**NIPSNAP1 (Protein NipSnap homolog 1) in Homo sapiens (entries 1 to 274 of 1097)**

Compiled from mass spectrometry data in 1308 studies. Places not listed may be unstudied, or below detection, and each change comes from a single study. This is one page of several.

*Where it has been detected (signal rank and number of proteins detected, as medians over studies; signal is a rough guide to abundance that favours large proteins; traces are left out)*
VL-17A cells: no. 68 of 6100 (1 study)
skin tumor: no. 120 of 6500 (1 study)
induced hepatocytes: no. 130 of 5900 (1 study)
diffuse intrinsic pontine glioma cells: no. 110 of 2600 (1 study)
Huh7 cells (Homo sapiens with Dengue virus): no. 95 of 1800 (1 study)
primary hepatocytes: no. 160 of 4900 (3 studies, 120 to 200)
iPSC-derived midbrain dopaminergic neurons: no. 200 of 6800 (2 studies, 190 to 220)
iPSC-derived dopaminergic neurons: no. 270 of 8800 (1 study)
OVCAR-3 cells: no. 250 of 7300 (3 studies, 180 to 1600)
Purkinje cells: no. 180 of 3400 (1 study)
Huh7 cells (Homo sapiens with Poliovirus): no. 140 of 1800 (1 study)
perirhinal cortex: no. 250 of 4900 (1 study)
medulloblastoma tumor: no. 330 of 8300 (1 study)
hepatocytes: no. 230 of 3500 (7 studies, 170 to 310)
medulloblastoma: no. 340 of 7700 (2 studies, 310 to 360)
neurons: no. 300 of 5800 (1 study)
sensorimotor cortex: no. 220 of 3200 (1 study)
iPSC-derived neurons: no. 330 of 6800 (6 studies, 130 to 880)
C3A cells: no. 240 of 3400 (1 study)
brainstem: no. 260 of 4000 (1 study)
patient-derived tumoroids: no. 340 of 6600 (1 study)
middle temporal gyrus: no. 250 of 3200 (1 study)
temporal cortex: no. 300 of 4800 (2 studies, 260 to 360)
brain organoids (Homo sapiens with Oropouche virus): no. 320 of 5200 (1 study)
liver: no. 310 of 4700 (20 studies, middle half 230 to 500)
kidney cortex: no. 310 of 4600 (2 studies, 290 to 320)
pluripotent stem cell-derived neurons: no. 290 of 4100 (1 study)
HepaRG cells: no. 210 of 2200 (3 studies, 180 to 360)
CA1 region of hippocampus: no. 330 of 5300 (1 study)
SK-N-BE(2)-C cells: no. 310 of 4700 (1 study)
induced neurons: no. 350 of 5900 (5 studies, 190 to 2300)
neural stem cells: no. 420 of 8400 (2 studies, 390 to 460)
double-positive cells: no. 360 of 5800 (1 study)
cardiac microtissue: no. 270 of 3300 (1 study)
hepatocyte spheroids: no. 270 of 3200 (3 studies, 160 to 390)
cerebral organoids: no. 350 of 5400 (9 studies, middle half 270 to 560)
entorhinal cortex: no. 330 of 4800 (1 study)
cerebral cortex: no. 370 of 5500 (5 studies, 320 to 810)
Merkel cell carcinoma xenograft tumor (Homo sapiens with Mus musculus): no. 520 of 11000 (1 study)
bile duct: no. 340 of 4600 (1 study)
Huh7 cells (Homo sapiens with Zika virus): no. 220 of 1800 (1 study)
brainstem organoids: no. 280 of 3000 (1 study)
proximal tubular epithelial cells: no. 410 of 6400 (1 study)
premotor cortex: no. 320 of 3700 (1 study)
Huh7 cells (Homo sapiens with SARS coronavirus): no. 430 of 6500 (1 study)
pancreatic duct-like organoids: no. 390 of 5200 (2 studies, 360 to 420)
cortical plate: no. 270 of 2600 (1 study)
prostate cancer organoids: no. 460 of 7100 (1 study)
iPSC-derived cardiac cells: no. 450 of 6800 (1 study)
prostate tumor orthograft (Homo sapiens with Mus musculus): no. 300 of 3000 (1 study)
Calu-3 cells: no. 480 of 7400 (2 studies, 470 to 480)
organotypic epidermis: no. 460 of 6700 (1 study)
stem cell-derived cerebral organoids: no. 430 of 5600 (1 study)
pancreatic β-like cell spheroids: no. 280 of 2400 (1 study)
amygdala: no. 240 of 1700 (1 study)
small intestine epithelium: no. 180 of 890 (1 study)
hippocampus: no. 380 of 4100 (4 studies, 300 to 540)
iPSC-derived podocytes: no. 350 of 3400 (1 study)
cortical organoids: no. 420 of 4800 (5 studies, 350 to 830)
dorsolateral prefrontal cortex: no. 330 of 2800 (1 study)
midbrain organoids: no. 410 of 4400 (2 studies, 400 to 430)
cerebellar cortex: no. 240 of 1500 (1 study)
HepAD38 cells: no. 420 of 4400 (1 study)
cortical neurons: no. 290 of 2200 (1 study)
jejunal enterocytes: no. 500 of 6200 (1 study)
OV231 cells: no. 540 of 7200 (1 study)
Calu-3 cells (Homo sapiens with Severe acute respiratory syndrome coronavirus 2): no. 550 of 7400 (4 studies, 460 to 1800)
neural progenitor cells: no. 520 of 6500 (4 studies, 370 to 770)
RH36 cells: no. 430 of 4300 (1 study)
jejunal enteroids: no. 550 of 6700 (1 study)
intestinal organoid monolayers (Homo sapiens with microbial community): no. 540 of 6300 (1 study)
iPSC-derived midbrain progenitor cells: no. 560 of 6700 (1 study)
liver metastasis: no. 580 of 7000 (1 study)
choroid plexus organoids: no. 560 of 6300 (1 study)
memory T cells: no. 530 of 5500 (1 study)
lung adenocarcinoma cells: no. 600 of 7100 (2 studies, 320 to 880)
Huh7 cells: no. 600 of 6900 (13 studies, middle half 390 to 860)
kidney tubulointerstitium: no. 600 of 6800 (1 study)
parietal cortex: no. 450 of 3700 (1 study)
iPSC-derived cardiomyocytes: no. 500 of 4600 (8 studies, middle half 300 to 840)
cerebellum: no. 460 of 3700 (5 studies, 160 to 560)
hepatocyte-like cells: no. 430 of 3300 (1 study)
iPSC-derived cardiomyocyte differentiation culture: no. 500 of 4400 (1 study)
IMR-32 cells: no. 440 of 3200 (1 study)
low-grade serous ovarian carcinoma cell lines: no. 580 of 5500 (1 study)
endometrium: no. 500 of 4000 (1 study)
kidney: no. 410 of 2700 (10 studies, middle half 300 to 740)
adrenal medulla: no. 390 of 2400 (1 study)
HepG2 cells: no. 610 of 5800 (21 studies, middle half 420 to 810)
adrenal gland: no. 630 of 6300 (3 studies, 600 to 1600)
skeletal muscle organoids: no. 240 of 920 (1 study)
SK-N-BE(2) cells: no. 660 of 6600 (2 studies)
olfactory bulb: no. 450 of 3000 (2 studies, 380 to 520)
Huh7 cells (Homo sapiens with MERS coronavirus): no. 680 of 6900 (1 study)
BT12 cells: no. 400 of 2400 (1 study)
SK-N-SH cells: no. 480 of 3300 (1 study)
LS180 cells: no. 870 of 11000 (1 study)
enteroids: no. 660 of 6300 (1 study)
naive T cells: no. 610 of 5400 (1 study)
D283 Med cells: no. 820 of 9600 (1 study)
iPSC-derived astrocytes (Homo sapiens with JC polyomavirus): no. 750 of 7600 (1 study)
iPS cells: no. 500 of 3400 (5 studies, 450 to 1900)
HEK293A cells: no. 570 of 4400 (1 study)
hESC-derived organoids: no. 730 of 7200 (1 study)
peripheral blood leukocytes: no. 560 of 4100 (1 study)
kidney organoids: no. 540 of 3800 (2 studies, 350 to 730)
temporal lobe: no. 540 of 3800 (1 study)
cardiac organoids: no. 650 of 5200 (2 studies, 450 to 840)
Ewing sarcoma cells: no. 770 of 7300 (1 study)
BT-474 cells: no. 690 of 5800 (4 studies, 490 to 1500)
RD cells: no. 790 of 7700 (2 studies, 450 to 1100)
mobilized peripheral blood CD34+ cells: no. 820 of 8300 (1 study)
dentate gyrus: no. 630 of 4900 (1 study)
brain: no. 620 of 4700 (5 studies, 250 to 900)
HMy2.C1R cells: no. 800 of 7700 (1 study)
valve interstitial cells: no. 790 of 7600 (1 study)
hepatic progenitor cells: no. 530 of 3400 (1 study)
colon cancer cells: no. 720 of 6100 (1 study)
SH-SY5Y cells: no. 800 of 7300 (14 studies, middle half 520 to 1200)
Huh7 cells (Homo sapiens with Severe acute respiratory syndrome coronavirus 2): no. 710 of 5900 (2 studies, 630 to 800)
PEO1 cells: no. 740 of 6300 (1 study)
kidney tubules: no. 660 of 5000 (1 study)
jejunal mucosa: no. 750 of 6400 (1 study)
embryonic stem cells: no. 800 of 7100 (6 studies, 320 to 2700)
LNCaP cells: no. 670 of 5000 (8 studies, middle half 510 to 770)
induced pluripotent stem cells: no. 790 of 7000 (20 studies, middle half 580 to 900)
prostate cancer cells: no. 800 of 7100 (3 studies, 410 to 1200)
1411H cells: no. 440 of 2100 (1 study)
anterior lens capsule: no. 720 of 5500 (1 study)
iPSC-derived cortical neurons: no. 720 of 5500 (2 studies, 660 to 780)
liver spheroids: no. 590 of 3700 (2 studies, 210 to 980)
LUHMES cells: no. 680 of 4700 (2 studies, 540 to 810)
QBI-293 cells: no. 820 of 7000 (1 study)
BE(2)-C cells: no. 740 of 5400 (2 studies, 210 to 1300)
MDA-MB-415 cells: no. 640 of 4000 (1 study)
hippocampal graft (Homo sapiens with Mus musculus): no. 880 of 7600 (1 study)
chronic lymphocytic leukemia cells: no. 620 of 3800 (3 studies, 400 to 770)
VCaP cells: no. 800 of 6300 (2 studies, 680 to 920)
tubulointerstitium: no. 370 of 1300 (1 study)
trophectoderm-like cells: no. 960 of 8600 (1 study)
AML blasts: no. 780 of 5800 (2 studies, 650 to 920)
SK-N-BE(2) cells (Homo sapiens with Human alphaherpesvirus 3): no. 770 of 5600 (1 study)
blood outgrowth endothelial cells: no. 940 of 8300 (1 study)
iPSC-derived astrocytes: no. 860 of 6800 (4 studies, 370 to 1300)
medulla oblongata: no. 560 of 2900 (1 study)
OV81.2 cells: no. 890 of 7200 (1 study)
substantia nigra: no. 600 of 3200 (4 studies, 430 to 1100)
SK-N-SH cells (Homo sapiens with Japanese encephalitis virus): no. 600 of 3200 (1 study)
A431 cells: no. 940 of 7900 (3 studies, 940 to 3100)
iPSC-derived myoblasts: no. 800 of 5700 (1 study)
glioma stem cells: no. 900 of 7000 (3 studies, 850 to 3100)
frontal cortex: no. 630 of 3500 (6 studies, 210 to 810)
PeTa cells: no. 650 of 3700 (1 study)
T47D cells: no. 700 of 4300 (8 studies, middle half 620 to 960)
HEK293 Flp-In cells: no. 990 of 8400 (1 study)
occipital cortex: no. 670 of 3800 (1 study)
SK-N-SH cells (Homo sapiens with West Nile virus): no. 610 of 3200 (1 study)
WaGa cells (Homo sapiens with Merkel cell polyomavirus): no. 710 of 4200 (1 study)
N/TERT-1 keratinocytes: no. 910 of 6900 (1 study)
lung endothelial cells: no. 1000 of 8500 (1 study)
thyroid gland: no. 700 of 4000 (3 studies, 620 to 840)
craniopharyngioma: no. 670 of 3600 (1 study)
kidney tubular epithelial cells: no. 1100 of 9200 (1 study)
differentiated neurons: no. 640 of 3200 (1 study)
paraganglioma: no. 660 of 3500 (1 study)
22Rv1 cells: no. 810 of 5100 (9 studies, middle half 360 to 970)
HK-2 cells: no. 780 of 4600 (2 studies, 570 to 980)
liver endothelial cells: no. 1100 of 8400 (1 study)
intestinal epithelial cell monolayers: no. 860 of 5500 (1 study)
A549-ACE2 cells (Homo sapiens with Severe acute respiratory syndrome-related coronavirus): no. 880 of 5700 (1 study)
gastric cancer cell lines: no. 1000 of 7500 (1 study)
mature monocyte-derived dendritic cells (Homo sapiens with human herpesvirus 2): no. 720 of 3800 (1 study)
CD34+ hematopoietic stem/progenitor cells: no. 980 of 7000 (1 study)
telencephalic organoids: no. 910 of 5900 (1 study)
LNCaP AI cells: no. 970 of 6700 (1 study)
Hep3B2.1-7 cells: no. 960 of 6600 (1 study)
RPMI-8226 cells: no. 830 of 4900 (3 studies, 460 to 2000)
ventricular zone: no. 610 of 2600 (1 study)
ovarian tumor: no. 1000 of 7300 (3 studies, 570 to 1300)
pluripotent stem cells: no. 900 of 5600 (1 study)
retina: no. 770 of 4100 (2 studies, 400 to 1100)
kidney endothelial cells: no. 1100 of 8500 (1 study)
intestine: no. 610 of 2600 (1 study)
peripheral blood AML blasts: no. 900 of 5500 (1 study)
HCC1937 cells: no. 770 of 4100 (1 study)
H441 cells: no. 1100 of 7600 (3 studies, 910 to 1300)
PNT1A cells: no. 890 of 5300 (1 study)
H9 embryonic stem cells: no. 830 of 4600 (1 study)
SW1710 cells: no. 620 of 2500 (1 study)
CD4+ T cells: no. 1100 of 7700 (3 studies, 970 to 1800)
prefrontal cortex: no. 500 of 1600 (3 studies, 380 to 580)
cardiac endothelial cells: no. 1100 of 8400 (1 study)
AML cells: no. 970 of 6000 (3 studies, 560 to 1200)
colorectal cancer organoids: no. 860 of 4600 (4 studies, 260 to 3300)
stem cell-derived cardiomyocyte aggregates: no. 790 of 4000 (1 study)
ChiPS4 cells: no. 780 of 3900 (1 study)
KM12 cells: no. 940 of 5500 (2 studies, 330 to 1500)
iPSC-derived endothelial cells: no. 1000 of 6700 (1 study)
NT2 cells: no. 990 of 6100 (2 studies, 540 to 1400)
UPMM2 cells: no. 700 of 3000 (1 study)
pancreatic cancer cells: no. 980 of 5900 (2 studies, 550 to 1400)
DKFZ-BT66 cells: no. 980 of 5700 (1 study)
glioblastoma tumor: no. 720 of 3100 (1 study)
BT-20 cells: no. 1000 of 6000 (2 studies, 670 to 1300)
amniotic fluid cells: no. 670 of 2700 (1 study)
pancreatic islets: no. 880 of 4700 (3 studies, 830 to 1500)
cultured cancer cells: no. 1200 of 8300 (1 study)
cytotrophoblast progenitor cells: no. 700 of 2900 (1 study)
transplanted colon organoids: no. 890 of 4700 (1 study)
MCF-7 cells: no. 890 of 4600 (31 studies, middle half 630 to 1200)
2-cell embryo: no. 1000 of 6100 (1 study)
lung tumor: no. 900 of 4700 (5 studies, 410 to 1100)
germinal vesicle oocytes: no. 1000 of 6000 (1 study)
left ventricle myocardium: no. 690 of 2700 (2 studies, 510 to 870)
A549 cells (Homo sapiens with Influenza B virus): no. 970 of 5300 (1 study)
Huh1 cells: no. 1000 of 5900 (2 studies, 680 to 1300)
brain endothelial cells: no. 1200 of 8500 (1 study)
CD8+ T cell clones: no. 710 of 2800 (1 study)
breast tumor: no. 800 of 3700 (8 studies, middle half 590 to 1000)
neural stem cell spheroids: no. 680 of 2600 (1 study)
OPM-2 cells: no. 1200 of 8100 (1 study)
iPSC-derived skeletal muscle cells: no. 450 of 1200 (1 study)
Caco-2 cells: no. 930 of 4900 (6 studies, 120 to 3000)
MKL-1 cells (Homo sapiens with Merkel cell polyomavirus): no. 840 of 3900 (1 study)
iPSC-derived neural stem cells (Homo sapiens with Zika virus): no. 520 of 1500 (1 study)
high-grade glioma: no. 790 of 3500 (2 studies, 600 to 980)
NCI-H2030 cells: no. 1000 of 5600 (2 studies, 990 to 1000)
MDA-MB-468 cells: no. 1000 of 5600 (5 studies, 800 to 1800)
thymus: no. 750 of 3100 (1 study)
skin organoid epidermis: no. 1100 of 7100 (1 study)
monocyte-derived mature dendritic cells: no. 850 of 3900 (1 study)
granulosa cells: no. 860 of 4000 (4 studies, 470 to 1800)
Huh7 xenograft tumor (Homo sapiens with Mus musculus): no. 910 of 4400 (1 study)
T-ALL cells: no. 950 of 4800 (2 studies, 830 to 1100)
IMR-90 cells: no. 1200 of 7500 (1 study)
teratoma: no. 810 of 3400 (1 study)
patient-derived glioblastoma cells: no. 890 of 4100 (1 study)
aortic endothelial cells: no. 1300 of 8600 (1 study)
bladder cancer cell lines: no. 980 of 4900 (1 study)
iPSC-derived neural cells: no. 1300 of 8300 (1 study)
CD34+ bone marrow cells: no. 910 of 4100 (1 study)
epithelial cells: no. 760 of 2900 (1 study)
LS174T cells: no. 980 of 4700 (2 studies, 700 to 1300)
Caco-2 cells (Homo sapiens with Severe acute respiratory syndrome coronavirus 2): no. 1000 of 5100 (4 studies, 970 to 1400)
glioblastoma stem cells: no. 770 of 2900 (2 studies, 650 to 890)
H1944 cells: no. 740 of 2700 (1 study)
limbal epithelial stem cells: no. 930 of 4100 (1 study)
ARPE-19 cells: no. 1200 of 6600 (2 studies, 1100 to 1300)
duodenum: no. 560 of 1500 (1 study)
white matter: no. 740 of 2600 (5 studies, 430 to 800)
pancreatic cancer cell lines: no. 870 of 3500 (1 study)
GSC456 glioblastoma stem cells: no. 1200 of 7000 (1 study)
lymphoma cell lines: no. 1400 of 9100 (1 study)
HT-29 cells: no. 1200 of 7100 (6 studies, 250 to 2600)
NCI-H660 cells: no. 1400 of 9500 (1 study)
HSC-6 cells: no. 840 of 3200 (1 study)
Jurkat cells: no. 1100 of 5900 (18 studies, middle half 800 to 1400)
CD4+CCR6+ T cells: no. 1000 of 5000 (1 study)
A549 cells: no. 1200 of 6200 (29 studies, middle half 1000 to 1400)
SK-MEL-28 cells: no. 1200 of 7000 (2 studies, 950 to 1500)
right ventricle myocardium: no. 760 of 2600 (1 study)
KURAMOCHI cells: no. 1100 of 5100 (1 study)
PANC-1 and stellate cell co-culture: no. 670 of 2000 (1 study)
right atrium: no. 1100 of 5200 (2 studies, 940 to 1200)
blastocyst: no. 1100 of 5800 (1 study)
HMC3 cells: no. 1400 of 8100 (2 studies, 1300 to 1400)
CD4+ CAR-T cells: no. 1100 of 5100 (1 study)
HSMM-C3 cells: no. 980 of 4100 (1 study)
NBL-S cells: no. 950 of 3900 (1 study)
bronchoalveolar lavage fluid: no. 1000 of 4600 (1 study)
colon goblet cells: no. 1300 of 6800 (1 study)
A549 cells (Homo sapiens with Influenza A virus): no. 1300 of 7100 (4 studies, 1000 to 3800)
NT2-D1 cells: no. 1100 of 4800 (1 study)
left ventricle: no. 1100 of 5000 (5 studies, 750 to 1600)